== Mus musculus Gabra6 (Gamma-aminobutyric acid receptor subunit alpha-6) ==

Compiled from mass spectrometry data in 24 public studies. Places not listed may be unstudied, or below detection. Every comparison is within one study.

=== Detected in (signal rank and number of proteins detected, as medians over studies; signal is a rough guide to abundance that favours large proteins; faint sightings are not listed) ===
cerebellum  #1600 of 5500 (9 studies, middle half 1200 to 1900)
brain  #2800 of 6900 (10 studies, middle half 2600 to 4300)
brain endothelial cells  #3700 of 7200 (1 study)
hippocampus  #4600 of 7800 (2 studies, 4500 to 4700)

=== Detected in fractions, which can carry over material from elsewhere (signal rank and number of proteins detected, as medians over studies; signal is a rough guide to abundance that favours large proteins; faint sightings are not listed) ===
cerebellum, synaptic membranes  #580 of 3000 (1 study)

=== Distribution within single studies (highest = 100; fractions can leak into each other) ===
cerebellum 100

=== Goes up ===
4 weeks vs 1 week of age, in brain of C57BL/6J mice: quantified only in 4 weeks (n=9)

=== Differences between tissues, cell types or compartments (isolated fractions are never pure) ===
cerebellum vs hippocampus, males, in Mus musculus synaptic membranes: quantified only in cerebellum male (n=4)
cerebellum vs frontal cortex, in Mus musculus: quantified only in Cerebellum (n=8)
kidney vs brain, in Mus musculus: 6.3-fold lower (n=2)